== Transcription elongation factor A protein-like 8 (Tceal8) in Mus musculus ==

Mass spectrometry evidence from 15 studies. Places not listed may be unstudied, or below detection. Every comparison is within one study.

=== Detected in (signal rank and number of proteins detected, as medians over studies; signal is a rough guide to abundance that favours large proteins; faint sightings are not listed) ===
- Neuro-2a cells [rank 2100 of 5500 (2 studies, 1800 to 2300)]
- primary myoblasts [rank 2600 of 6000 (1 study)]
- embryonic stem cells [rank 4000 of 6400 (4 studies, 3000 to 5400)]
- spinal cord stem cell cultures [rank 4300 of 7700 (1 study)]

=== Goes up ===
- 2 mM glyoxal (8 h) vs untreated [SV40-immortalized mouse embryonic fibroblasts]: 2.2× (n=5)
- 24 h of epiblast-like cell induction vs untreated [mouse embryonic stem cells (E14TG2a) differentiated towards epiblast-like cells]: 5.8× (n=4)
- 48 h of epiblast-like cell induction vs untreated [mouse embryonic stem cells (E14TG2a) differentiated towards epiblast-like cells]: 5.1× (n=4)
- 72 h of epiblast-like cell induction vs untreated [mouse embryonic stem cells (E14TG2a) differentiated towards epiblast-like cells]: 3.7× (n=4)
- 72 h vs 0 h [mouse embryonic stem cell-derived gastruloids]: quantified only in 72 h (n=3)
- 96 h vs 0 h [mouse embryonic stem cell-derived gastruloids]: quantified only in 96 h (n=3)
- 6-AN/Cys@ZIF-8 (24 h) vs untreated [mouse Hepa1-6 hepatoma cells]: 2.5× (n=4)
- low arginine vs normal arginine medium, both with GCN2iB [mouse MBEC4 brain microvascular endothelial cells]: 2.8× (n=3)

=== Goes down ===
- NMDA-induced chemical LTD vs untreated [primary cortical neurons cultured from E16.5 C57BL/6 mouse embryos]: 1.3× (n=4)
- 200 nM halofuginone (5 h) vs untreated, in eIF2α S/S cells [mouse embryonic fibroblasts with wild-type eIF2α (S/S)]: 3.1× (n=2)
- 200 nM halofuginone (5 h) vs untreated, in eIF2α A/A cells [mouse embryonic fibroblasts with non-phosphorylatable eIF2α (S51A, A/A)]: 1.9× (n=2)